Trace metals in EDTA plasma of adult hemodialysis patients (Homo sapiens)

Blood plasma collected with EDTA from adults on thrice-weekly in-center hemodialysis, treated with erythropoiesis stimulating agents for renal anemia, was acid-digested and analysed by inductively coupled plasma mass spectrometry for a panel of trace elements. Patients who had recently started dialysis and those who had been on it longer are pooled here. Kidney failure and dialysis can shift plasma trace-element levels, through reduced excretion, exchange with dialysate and diet.

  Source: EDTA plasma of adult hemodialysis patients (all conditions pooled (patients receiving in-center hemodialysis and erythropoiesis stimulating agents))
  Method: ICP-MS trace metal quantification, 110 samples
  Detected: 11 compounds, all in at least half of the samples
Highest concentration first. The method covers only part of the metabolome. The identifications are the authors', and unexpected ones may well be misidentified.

Cu; Zn; Se; Sb; Mo; Cr; Sn; Ni; Mn; V; Cd.

Copper and zinc are the most abundant elements, followed by selenium, which fits their roles in abundant plasma proteins such as ceruloplasmin and albumin-bound zinc. Antimony and chromium rank above elements such as nickel and manganese, and in this population their levels exceeded published upper limits of normal; contributions from collection tubes, dialysis equipment or the environment cannot be ruled out. Arsenic, cobalt and lead were part of the measured panel but are not ranked here.